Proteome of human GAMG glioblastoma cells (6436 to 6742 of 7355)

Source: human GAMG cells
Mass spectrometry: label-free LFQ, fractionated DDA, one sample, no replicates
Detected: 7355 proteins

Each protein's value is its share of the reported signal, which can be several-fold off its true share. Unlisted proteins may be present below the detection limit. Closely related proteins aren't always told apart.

symbol,accession,name,amount (ppm)
CALCOCO1,Q9P1Z2,Calcium-binding and coiled-coil domain-containing protein 1,2.2
PUS3,Q9BZE2,tRNA pseudouridine(38/39) synthase,2.2
BORCS8,Q96FH0,BLOC-1-related complex subunit 8,2.2
METTL17,Q9H7H0,"Ribosome assembly protein METTL17, mitochondrial",2.2
TMEM161B,Q8NDZ6,Transmembrane protein 161B,2.2
NEIL2,Q969S2,Endonuclease 8-like 2,2.2
AKT3,Q9Y243,RAC-gamma serine/threonine-protein kinase,2.2
SELENOM,Q8WWX9,Selenoprotein M,2.2
RASSF1,Q9NS23,Ras association domain-containing protein 1,2.2
LMCD1,Q9NZU5,LIM and cysteine-rich domains protein 1,2.2
APH1A,Q96BI3,Gamma-secretase subunit APH-1A,2.2
CCNL1,Q9UK58,Cyclin-L1,2.2
MLKL,Q8NB16,Mixed lineage kinase domain-like protein,2.2
TRAF3IP1,Q8TDR0,TRAF3-interacting protein 1,2.2
PIAS2,O75928,E3 SUMO-protein ligase PIAS2,2.2
FOXJ2,Q9P0K8,Forkhead box protein J2,2.2
TTC21B,Q7Z4L5,Tetratricopeptide repeat protein 21B,2.2
TPCN1,Q9ULQ1,Two pore channel protein 1,2.2
CEP20,Q96NB1,Centrosomal protein 20,2.2
SCN9A,Q15858,Sodium channel protein type 9 subunit alpha,2.2
MTFR2,Q6P444,Mitochondrial fission regulator 2,2.2
ANGEL1,Q9UNK9,Protein angel homolog 1,2.2
AGPAT1,Q99943,1-acyl-sn-glycerol-3-phosphate acyltransferase alpha,2.2
BTBD2,Q9BX70,BTB/POZ domain-containing protein 2,2.2
PIAS1,O75925,E3 SUMO-protein ligase PIAS1,2.2
LRP11,Q86VZ4,Low-density lipoprotein receptor-related protein 11,2.2
NAA80,Q93015,N-alpha-acetyltransferase 80,2.2
PIP4P2,Q8N4L2,"Type 2 phosphatidylinositol 4,5-bisphosphate 4-phosphatase",2.2
MRM2,Q9UI43,"rRNA methyltransferase 2, mitochondrial",2.2
GPATCH1,Q9BRR8,G patch domain-containing protein 1,2.2
CT47A1,Q5JQC4,Cancer/testis antigen 47A,2.1
CDR2,Q01850,Cerebellar degeneration-related protein 2,2.1
CENPV,Q7Z7K6,Centromere protein V,2.1
ARHGAP23,Q9P227,Rho GTPase-activating protein 23,2.1
ZNF836,Q6ZNA1,Zinc finger protein 836,2.1
UGGT2,Q9NYU1,UDP-glucose:glycoprotein glucosyltransferase 2,2.1
LRRC15,Q8TF66,Leucine-rich repeat-containing protein 15,2.1
AS3MT,Q9HBK9,Arsenite methyltransferase,2.1
ARHGAP19,Q14CB8,Rho GTPase-activating protein 19,2.1
PALMD,Q9NP74,Palmdelphin,2.1
ATG4C,Q96DT6,Cysteine protease ATG4C,2.1
TTC13,Q8NBP0,Tetratricopeptide repeat protein 13,2.1
MEX3C,Q5U5Q3,RNA-binding E3 ubiquitin-protein ligase MEX3C,2.1
OIP5,O43482,Protein Mis18-beta,2.1
GPR39,O43194,G-protein coupled receptor 39,2.1
ZBTB20,Q9HC78,Zinc finger and BTB domain-containing protein 20,2.1
TARBP1,Q13395,tRNA (guanosine(18)-2'-O)-methyltransferase TARBP1,2.1
TRIM38,O00635,E3 ubiquitin-protein ligase TRIM38,2.1
MANEAL,Q5VSG8,"Glycoprotein endo-alpha-1,2-mannosidase-like protein",2.1
MTO1,Q9Y2Z2,"5-taurinomethyluridine-[tRNA] synthase subunit MTO1, mitochondrial",2.1
SLC37A4,O43826,Glucose-6-phosphate exchanger SLC37A4,2.1
ASPM,Q8IZT6,Abnormal spindle-like microcephaly-associated protein,2.1
DCP2,Q8IU60,m7GpppN-mRNA hydrolase,2.1
KIF7,Q2M1P5,Kinesin-like protein KIF7,2.1
LMF1,Q96S06,Lipase maturation factor 1,2.1
TM7SF3,Q9NS93,Transmembrane 7 superfamily member 3,2.1
RIC8B,Q9NVN3,Chaperone Ric-8B,2.1
RBM41,Q96IZ5,RNA-binding protein 41,2.1
ZBTB9,Q96C00,Zinc finger and BTB domain-containing protein 9,2.1
BCL9,O00512,B-cell CLL/lymphoma 9 protein,2.1
AUH,Q13825,"Methylglutaconyl-CoA hydratase, mitochondrial",2.1
HLA-DPA1,P20036,"HLA class II histocompatibility antigen, DP alpha 1 chain",2.1
PDCD7,Q8N8D1,Programmed cell death protein 7,2.1
DNAJB9,Q9UBS3,DnaJ homolog subfamily B member 9,2.1
B2R8U0,B2R8U0,"cDNA, FLJ94063, highly similar to Homo sapiens activating transcription factor 7 (ATF7), mRNA",2.1
SPAST,Q9UBP0,Spastin,2.1
LTBP3,Q9NS15,Latent-transforming growth factor beta-binding protein 3,2.1
TMEM248,Q9NWD8,Transmembrane protein 248,2.1
MBD1,Q9UIS9,Methyl-CpG-binding domain protein 1,2.1
ZDHHC20,Q5W0Z9,Palmitoyltransferase ZDHHC20,2.1
NDUFAF5,Q5TEU4,"Arginine-hydroxylase NDUFAF5, mitochondrial",2.1
ABHD4,Q8TB40,(Lyso)-N-acylphosphatidylethanolamine lipase,2.1
POLR3B,Q9NW08,DNA-directed RNA polymerase III subunit RPC2,2.1
UVSSA,Q2YD98,UV-stimulated scaffold protein A,2
MTBP,Q96DY7,Mdm2-binding protein,2
CLSTN1,O94985,Calsyntenin-1,2
PKNOX1,P55347,Homeobox protein PKNOX1,2
ALKBH6,Q3KRA9,Probable RNA/DNA demethylase ALKBH6,2
PHF20L1,A8MW92,PHD finger protein 20-like protein 1,2
ACAP3,Q96P50,"Arf-GAP with coiled-coil, ANK repeat and PH domain-containing protein 3",2
MVB12B,Q9H7P6,Multivesicular body subunit 12B,2
FGD1,P98174,"FYVE, RhoGEF and PH domain-containing protein 1",2
ZFYVE26,Q68DK2,Zinc finger FYVE domain-containing protein 26,2
CCDC167,Q9P0B6,Coiled-coil domain-containing protein 167,2
LRRC42,Q9Y546,Leucine-rich repeat-containing protein 42,2
BRCA2,A0A386IN23,Truncated breast and ovarian cancer susceptibility protein 2,2
EFHD1,Q7Z2R5,,2
RAD54B,Q9Y620,DNA repair and recombination protein RAD54B,2
STK32C,Q86UX6,Serine/threonine-protein kinase 32C,2
AP5B1,Q2VPB7,AP-5 complex subunit beta-1,2
GALNT11,Q8NCW6,Polypeptide N-acetylgalactosaminyltransferase 11,2
CHPT1,Q8WUD6,Cholinephosphotransferase 1,2
PPP2R5B,Q15173,Serine/threonine-protein phosphatase 2A 56 kDa regulatory subunit beta isoform,2
THAP11,Q96EK4,THAP domain-containing protein 11,2
FBXO6,Q9NRD1,F-box only protein 6,2
ACTR6,Q9GZN1,Actin-related protein 6,2
ATP11A,P98196,Phospholipid-transporting ATPase IH,2
LPGAT1,Q92604,Acyl-CoA:lysophosphatidylglycerol acyltransferase 1,2
JOSD2,Q8TAC2,Josephin-2,2
IFT56,A0AVF1,Intraflagellar transport protein 56,2
BLTP3A,Q6BDS2,Bridge-like lipid transfer protein family member 3A,2
TADA1,Q96BN2,Transcriptional adapter 1,2
RC3H1,Q5TC82,Roquin-1,2
ZFAND5,O76080,AN1-type zinc finger protein 5,2
ARL14EP,Q8N8R7,ARL14 effector protein,2
TMEM135,Q86UB9,Transmembrane protein 135,2
BCL2L2,Q92843,Bcl-2-like protein 2,2
COL7A1,Q02388,Collagen alpha-1(VII) chain,2
EIF4E3,Q8N5X7,Eukaryotic translation initiation factor 4E type 3,2
MTERF4,Q7Z6M4,"Transcription termination factor 4, mitochondrial",2
GTPBP2,Q9BX10,GTP-binding protein 2,2
ATP7A,Q04656,Copper-transporting ATPase 1,2
CISD3,P0C7P0,"CDGSH iron-sulfur domain-containing protein 3, mitochondrial",2
TBC1D24,Q9ULP9,TBC1 domain family member 24,1.9
SLC17A5,Q9NRA2,Sialin,1.9
BARD1,Q99728,BRCA1-associated RING domain protein 1,1.9
JADE2,Q9NQC1,E3 ubiquitin-protein ligase Jade-2,1.9
ZHX3,Q9H4I2,Zinc fingers and homeoboxes protein 3,1.9
RECQL4,O94761,ATP-dependent DNA helicase Q4,1.9
PXMP2,Q9NR77,Peroxisomal membrane protein 2,1.9
ARFRP1,Q13795,ADP-ribosylation factor-related protein 1,1.9
JMJD4,Q9H9V9,2-oxoglutarate and iron-dependent oxygenase JMJD4,1.9
LRP8,Q14114,Low-density lipoprotein receptor-related protein 8,1.9
CCDC186,Q7Z3E2,Coiled-coil domain-containing protein 186,1.9
GATAD1,Q8WUU5,GATA zinc finger domain-containing protein 1,1.9
RAB3A,P20336,Ras-related protein Rab-3A,1.9
C19orf25,Q9UFG5,UPF0449 protein C19orf25,1.9
SDHAF3,Q9NRP4,"Succinate dehydrogenase assembly factor 3, mitochondrial",1.9
ASDURF,L0R819,ASNSD1 upstream open reading frame protein,1.9
A0A1U9XBE1,A0A1U9XBE1,Mediator of DNA damage checkpoint protein 1,1.9
SPHK1,Q9NYA1,Sphingosine kinase 1,1.9
SLC4A11,Q8NBS3,Solute carrier family 4 member 11,1.9
BRD1,Q86X06,BRD1 protein,1.9
ZNF131,P52739,Zinc finger protein 131,1.9
TMOD2,Q9NZR1,Tropomodulin-2,1.9
ND1,A0A0G2UNI1,NADH-ubiquinone oxidoreductase chain 1,1.9
NDRG2,Q9UN36,Protein NDRG2,1.9
TCF19,Q9Y242,Transcription factor 19,1.9
MCM8,Q9UJA3,DNA helicase MCM8,1.9
ARNT,P27540,Aryl hydrocarbon receptor nuclear translocator,1.9
PRIMPOL,Q96LW4,DNA-directed primase/polymerase protein,1.9
FAM110B,Q8TC76,Protein FAM110B,1.9
IL13RA1,P78552,Interleukin-13 receptor subunit alpha-1,1.9
NKIRAS1,Q9NYS0,NF-kappa-B inhibitor-interacting Ras-like protein 1,1.9
B4DVM9,B4DVM9,[histone H3]-trimethyl-L-lysine(4) demethylase,1.9
IFT140,Q96RY7,Intraflagellar transport protein 140 homolog,1.9
SPG11,Q96JI7,Spatacsin,1.9
GPBP1,Q86WP2,Vasculin,1.9
TMEM185B/TMEM185A,Q9H7F4,Transmembrane protein 185B,1.9
FOXP1,A0A3B3IRS5,Forkhead box P1,1.9
SHQ1,Q6PI26,Protein SHQ1 homolog,1.9
XRCC3,O43542,DNA repair protein XRCC3,1.9
MAST2,Q6P0Q8,Microtubule-associated serine/threonine-protein kinase 2,1.9
RND3,P61587,Rho-related GTP-binding protein RhoE,1.9
ROGDI,Q9GZN7,Protein rogdi homolog,1.9
AXIN1,O15169,Axin-1,1.9
OLFML2A,Q68BL7,Olfactomedin-like protein 2A,1.9
IFT43,Q96FT9,Intraflagellar transport protein 43 homolog,1.9
RERE,Q9P2R6,Arginine-glutamic acid dipeptide repeats protein,1.9
CASC5,Q05C46,CASC5 protein,1.9
ITGA1,P56199,Integrin alpha-1,1.9
SAMD9L,Q8IVG5,Sterile alpha motif domain-containing protein 9-like,1.9
ATF2,P15336,Cyclic AMP-dependent transcription factor ATF-2,1.9
SLC35C1,Q96A29,GDP-fucose transporter 1,1.8
DHRS3,O75911,Short-chain dehydrogenase/reductase 3,1.8
KPTN,Q9Y664,KICSTOR complex protein kaptin,1.8
TGFBR3,Q03167,Transforming growth factor beta receptor type 3,1.8
WIPI1,Q5MNZ9,WD repeat domain phosphoinositide-interacting protein 1,1.8
ZCCHC2,Q9C0B9,Zinc finger CCHC domain-containing protein 2,1.8
TUBA3D/TUBA3C/TUBA3E,P0DPH8,Tubulin alpha-3D chain,1.8
MLYCD,O95822,"Malonyl-CoA decarboxylase, mitochondrial",1.8
LRRC58,Q96CX6,Leucine-rich repeat-containing protein 58,1.8
IFFO2,Q5TF58,Intermediate filament family orphan 2,1.8
CFAP418,Q96NL8,Cilia- and flagella-associated protein 418,1.8
PIAS3,Q9Y6X2,E3 SUMO-protein ligase PIAS3,1.8
SAP30L,Q9HAJ7,Histone deacetylase complex subunit SAP30L,1.8
YDJC,A8MPS7,Carbohydrate deacetylase,1.8
PINX1,Q96BK5,PIN2/TERF1-interacting telomerase inhibitor 1,1.8
ING3,Q9NXR8,Inhibitor of growth protein 3,1.8
TUT1,Q9H6E5,Speckle targeted PIP5K1A-regulated poly(A) polymerase,1.8
FUNDC1,Q8IVP5,FUN14 domain-containing protein 1,1.8
HTRA1,Q92743,Serine protease HTRA1,1.8
SLBP,Q14493,Histone RNA hairpin-binding protein,1.8
ASAP3,Q8TDY4,"Arf-GAP with SH3 domain, ANK repeat and PH domain-containing protein 3",1.8
RAD17,O75943,Cell cycle checkpoint protein RAD17,1.8
DECR2,Q9NUI1,"Peroxisomal 2,4-dienoyl-CoA reductase [(3E)-enoyl-CoA-producing]",1.8
ZNF770,Q6IQ21,Zinc finger protein 770,1.8
DIS3L,Q8TF46,DIS3-like exonuclease 1,1.8
RBKS,Q9H477,Ribokinase,1.8
KIF18A,Q8NI77,Kinesin-like protein KIF18A,1.8
XPR1,Q9UBH6,Solute carrier family 53 member 1,1.8
SEMA4C,Q9C0C4,Semaphorin-4C,1.8
MAPDA,Q6DHV7,N6-Methyl-AMP deaminase,1.8
CNOT6,Q9ULM6,CCR4-NOT transcription complex subunit 6,1.8
PHF1,O43189,PHD finger protein 1,1.8
TGFB1,P01137,Transforming growth factor beta-1 proprotein,1.8
CARD10,Q9BWT7,Caspase recruitment domain-containing protein 10,1.8
IFT46,Q9NQC8,Intraflagellar transport protein 46 homolog,1.8
LIN9,Q5TKA1,Protein lin-9 homolog,1.8
IFT20,Q8IY31,Intraflagellar transport protein 20 homolog,1.8
SREK1IP1,Q8N9Q2,Protein SREK1IP1,1.8
ZBED1,O96006,E3 SUMO-protein ligase ZBED1,1.8
PLXNA3,P51805,Plexin-A3,1.8
GTF3A,Q92664,Transcription factor IIIA,1.8
ZSCAN26,Q16670,Zinc finger and SCAN domain-containing protein 26,1.8
SCAPER,Q9BY12,S phase cyclin A-associated protein in the endoplasmic reticulum,1.8
TEPSIN,Q96N21,AP-4 complex accessory subunit Tepsin,1.8
TSPAN33,Q86UF1,Tetraspanin-33,1.8
RAB39B,Q96DA2,Ras-related protein Rab-39B,1.8
UBE2E1,P51965,Ubiquitin-conjugating enzyme E2 E1,1.8
FBXO45,P0C2W1,F-box/SPRY domain-containing protein 1,1.8
CYTH3,O43739,Cytohesin-3,1.8
DLG5,Q8TDM6,Disks large homolog 5,1.8
RPGRIP1L,Q68CZ1,Protein fantom,1.8
ACKR3,P25106,Atypical chemokine receptor 3,1.8
ABTB3,A6QL63,Ankyrin repeat- and BTB/POZ domain-containing protein 3,1.8
RUSC2,Q8N2Y8,AP-4 complex accessory subunit RUSC2,1.7
ALS2,Q96Q42,Alsin,1.7
ZNF845,Q96IR2,Zinc finger protein 845,1.7
TRIM14,Q14142,Tripartite motif-containing protein 14,1.7
DNASE1L1,P49184,Deoxyribonuclease-1-like 1,1.7
ANKRD26,Q9UPS8,Ankyrin repeat domain-containing protein 26,1.7
ORMDL1,Q9P0S3,ORM1-like protein 1,1.7
ADCY9,O60503,Adenylate cyclase type 9,1.7
EXOG,Q9Y2C4,"Nuclease EXOG, mitochondrial",1.7
ZNF146,Q15072,Zinc finger protein OZF,1.7
BRIP1,Q9BX63,Fanconi anemia group J protein,1.7
ARHGEF5,Q12774,Rho guanine nucleotide exchange factor 5,1.7
NPAT,Q14207,Protein NPAT,1.7
B4GALT3,O60512,"Beta-1,4-galactosyltransferase 3",1.7
TNFAIP1,Q13829,BTB/POZ domain-containing adapter for CUL3-mediated RhoA degradation protein 2,1.7
TMEM62,Q0P6H9,Transmembrane protein 62,1.7
SAV1,Q9H4B6,Protein salvador homolog 1,1.7
ORAI1,Q96D31,Calcium release-activated calcium channel protein 1,1.7
ERCC5,P28715,DNA excision repair protein ERCC-5,1.7
BHLHE40,O14503,Class E basic helix-loop-helix protein 40,1.7
ZNF444,Q8N0Y2,Zinc finger protein 444,1.7
HERC3,Q15034,Probable E3 ubiquitin-protein ligase HERC3,1.7
BCL2L11,O43521,Bcl-2-like protein 11,1.7
NDFIP2,Q9NV92,NEDD4 family-interacting protein 2,1.7
ESPL1,Q14674,Separin,1.7
UBE3B,Q7Z3V4,Ubiquitin-protein ligase E3B,1.7
TFE3,P19532,Transcription factor E3,1.7
SVIP,Q8NHG7,Small VCP/p97-interacting protein,1.7
SUV39H1,O43463,Histone-lysine N-methyltransferase SUV39H1,1.7
ACBD7,Q8N6N7,Acyl-CoA-binding domain-containing protein 7,1.7
INPP5B,P32019,"Type II inositol 1,4,5-trisphosphate 5-phosphatase",1.7
AFG1L,Q8WV93,AFG1-like ATPase,1.7
MAF1,Q9H063,Repressor of RNA polymerase III transcription MAF1 homolog,1.7
TYW1,Q9NV66,S-adenosyl-L-methionine-dependent tRNA 4-demethylwyosine synthase TYW1,1.7
SLC35B3,Q9H1N7,Adenosine 3'-phospho 5'-phosphosulfate transporter 2,1.7
DNAJC15,Q9Y5T4,DnaJ homolog subfamily C member 15,1.7
TNFRSF12A,Q9NP84,Tumor necrosis factor receptor superfamily member 12A,1.7
MASTL,Q96GX5,Serine/threonine-protein kinase greatwall,1.7
SORBS2,O94875,Sorbin and SH3 domain-containing protein 2,1.7
ZCCHC10,Q8TBK6,Zinc finger CCHC domain-containing protein 10,1.7
ZBTB45,Q96K62,Zinc finger and BTB domain-containing protein 45,1.7
C10orf12,A0PJI9,C10orf12 protein,1.7
B4GALNT1,Q00973,"Beta-1,4 N-acetylgalactosaminyltransferase 1",1.7
MYO19,Q96H55,Unconventional myosin-XIX,1.7
TBC1D7,Q9P0N9,TBC1 domain family member 7,1.7
PIGH,Q14442,Phosphatidylinositol N-acetylglucosaminyltransferase subunit H,1.7
PMEPA1,Q969W9,Protein TMEPAI,1.7
TBC1D1,Q86TI0,TBC1 domain family member 1,1.7
GLCCI1,Q86VQ1,Glucocorticoid-induced transcript 1 protein,1.7
SH2B1,Q9NRF2,SH2B adapter protein 1,1.7
DHX35,Q9H5Z1,Probable ATP-dependent RNA helicase DHX35,1.7
MBIP,Q9NS73,MAP3K12-binding inhibitory protein 1,1.7
NAGPA,Q9UK23,N-acetylglucosamine-1-phosphodiester alpha-N-acetylglucosaminidase,1.7
NKAPD1,Q6ZUT1,Uncharacterized protein NKAPD1,1.7
CWF19L2,Q2TBE0,CWF19-like protein 2,1.7
METTL15,A6NJ78,12S rRNA N(4)-cytidine methyltransferase METTL15,1.6
GPR37,O15354,Prosaposin receptor GPR37,1.6
KLHL5,Q96PQ7,Kelch-like protein 5,1.6
TRERF1,Q96PN7,Transcriptional-regulating factor 1,1.6
SLC25A36,Q96CQ1,Solute carrier family 25 member 36,1.6
CUL9,Q8IWT3,Cullin-9,1.6
ZNF330,Q9Y3S2,Zinc finger protein 330,1.6
PITPNM2,Q9BZ72,Membrane-associated phosphatidylinositol transfer protein 2,1.6
PANK1,Q8TE04,Pantothenate kinase 1,1.6
NHLRC3,Q5JS37,NHL repeat-containing protein 3,1.6
HGFAC,Q04756,Hepatocyte growth factor activator serine protease,1.6
MOB3A,Q96BX8,MOB kinase activator 3A,1.6
TENT4A,Q5XG87,Terminal nucleotidyltransferase 4A,1.6
NRDE2,Q9H7Z3,Nuclear exosome regulator NRDE2,1.6
EP300,Q09472,Histone acetyltransferase p300,1.6
AEBP2,Q6ZN18,Zinc finger protein AEBP2,1.6
ASB3,Q9Y575,Ankyrin repeat and SOCS box protein 3,1.6
SNAPC1,Q16533,snRNA-activating protein complex subunit 1,1.6
CHSY1,Q86X52,Chondroitin sulfate synthase 1,1.6
LIN54,Q6MZP7,Protein lin-54 homolog,1.6
ESS2,Q96DF8,Splicing factor ESS-2 homolog,1.6
ADARB1,P78563,Double-stranded RNA-specific editase 1,1.6
TK2,O00142,"Thymidine kinase 2, mitochondrial",1.6
SVBP,Q8N300,Small vasohibin-binding protein,1.6
NOTCH1,P46531,Neurogenic locus notch homolog protein 1,1.6
CHTF8,P0CG13,Chromosome transmission fidelity protein 8 homolog,1.6
FANCA,O15360,Fanconi anemia group A protein,1.6
IRAK2,O43187,Interleukin-1 receptor-associated kinase-like 2,1.6
UBXN8,O00124,UBX domain-containing protein 8,1.6
GEN1,Q17RS7,Flap endonuclease GEN homolog 1,1.6
ALKBH7,Q9BT30,"Alpha-ketoglutarate-dependent dioxygenase alkB homolog 7, mitochondrial",1.6
Q9NV73,Q9NV73,"cDNA FLJ10890 fis, clone NT2RP4002071",1.6
DTWD2,Q8NBA8,tRNA-uridine aminocarboxypropyltransferase 2,1.6
SLC15A4,Q8N697,Solute carrier family 15 member 4,1.6
TMT1A,Q9H8H3,Thiol S-methyltransferase TMT1A,1.6
RAB3IL1,Q8TBN0,Guanine nucleotide exchange factor for Rab-3A,1.6